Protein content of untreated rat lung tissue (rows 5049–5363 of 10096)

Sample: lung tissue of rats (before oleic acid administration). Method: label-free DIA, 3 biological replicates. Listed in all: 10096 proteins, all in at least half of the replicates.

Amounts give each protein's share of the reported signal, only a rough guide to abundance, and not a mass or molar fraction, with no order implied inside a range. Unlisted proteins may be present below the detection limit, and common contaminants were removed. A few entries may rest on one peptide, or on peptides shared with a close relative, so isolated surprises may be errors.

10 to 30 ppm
AABR07021573.2
Abca8
Abhd15
Acbd5
Acot1
Acot8
Adgrl3
Adissp
Ak2l1
Aldob
Amt
Ap3m2
Arhgap10
Arhgap12
Arhgap6
Arhgef16
Arhgef28
Arl6
Armh3
Asap2
Asf1a
Atp11c
Aven
B1WC88 – UPF0729 protein C18orf32 homolog
B4galt5
Bag4
Bcr
Bfar
Bltp3b
Bnip2
Borcs6
Brd4
C1d
C2cd5
C9orf72
Camkk2
Cap2
Capsl
Cbfb
Ccdc88a
Cd109
Cdk5
Cdk9
Ces1f
Chmp4c
Ciao3
Cib1
Clec10a
Commd7
Cul7
Cwf19l2
Cyld
Cyp2a3
Cyp2d1
Ddr2
Ddx41
Dhx36
Dhx8
Dmtn
Dnah3
Dnajc2
Dop1a
Drc1
Dtymk
Ehbp1
Eif2ak4
Eif2s3y
Eloa
Endog
Enpp6
ENSRNOG00000063918
ENSRNOG00000067173
ENSRNOG00000067472
ENSRNOG00000067934
ENSRNOG00000071049
Entpd5
Ergic2
Eri3
Exog
F3
Fat4
Fbxw11
Fcer1g
Ferry3
Fli1
Fmn1
Fmo2
Foxk2
Foxo1
Foxred1
Ftsj3
Fundc1
Glmp
Gmeb2
Gnl3
Gopc
Gosr1
Grwd1
Gstm4
Gtf2f2
Gtf3c1
Hacd4
Hdhd3
Helb
Hgfac
Hltf
Hycc1
Icmt
Ift56
Ift70a2
Ikzf1
Il16
Inpp4b
Inpp5j
Ints14
Irak4
Irf2bp1
Irf9
Isca1
Itch
Kank1
Kbtbd11
Khk
Khnyn
KIAA0319l
Kidins220
Kif16b
Klhl13
Lama5
Larp1
Lpar1
Lpgat1
Lrrc46
Lrsam1
Lsg1
Lypd2
Lyst
Maml1
Mapk7
Meak7
Med12
Men1
Mettl14
Mettl27
Mfsd5
Mgat2
Mib1
Mmp14
Mnda
Mphosph8
Mpzl2
Mroh1
Mrpl30
Mrpl41
Mrpl43
Mrps24
Mrps31
Mt-nd5
Myo10
Naa35
Naa38
Naprt
Nat10
Nckipsd
Ndc1
Nde1
Nf1
Nfic
Nfrkb
Ngef
Nhsl2
Nkg7
Nod1
Nrp2
Nt5dc3
Ntpcr
Nubp1
Nucks1
Olfm4
Osbpl2
P01883 – Ig delta chain C region
P81828 – Urinary protein 2
Pank2
Pank3
Parp10
Pdgfra
Pgam5
Phf3
Pias2
Pih1d1
Pik3ap1
Pkp3
Pla2g4a
Plekha6
Pm20d1
Pmvk
Pnpla6
Polr3f
Ppp1r13b
Ppp1r14b
Prkcb
Prkch
Proc
Prtn3
Psenen
Psmg2
Pstpip1
Ptar1
Pus7
Pxk
Pyurf
Rabl2
Ranbp9
Rasl12
Rbm34
Rbm45
Rc3h1
Rcor1
Rfc5
RGD1559575
Rictor
Rmc1
Rpa2
Rpp30
Rsph1
Rtn1
Rufy2
Sars2
Sash3
Selenof
Sgpl1
Sh3kbp1
Sh3pxd2a
Sil1
Slc25a46
Slc2a3
Slc66a2
Slc7a5
Slco3a1
Slit3
Slu7
Smim11
Smurf2
Snip1
Sos2
Spa17
Spata13
Spint2
Sra1
Srgap1
Steap3
Sting1
Ston1
Stx17
Sumf1
Sumf2
Synrg
Taf2
Taf4
Taf9
Tax1bp1
Tbc1d2
Tcp11l1
Tdrd3
Thap11
Thoc2
Tm6sf1
Tmem129
Tmem147
Tmem87b
Tnfsf10
Tnrc6b
Tox4
Tpsab1
Traf2
Trim5
Trio
Trir
Tsc2
Tstd1
Ttc21a
Ttpal
Tyk2
Ubac2
Ubap2
Ubl7
Ubr3
Ufsp2
Ulk3
Unk
Upf2
Upk1b
Use1
Usp11
Usp40
Vangl1
Vav2
Vldlr
Vps33b
Vps50
Wapl
Wdfy4
Wdr41
Wrnip1
Wtap
Xrcc1
Yars2
Yipf4
Zc3h12c
Zc3h14
Zfand2b
Zfp598
Zhx3
Zkscan3
Zmynd10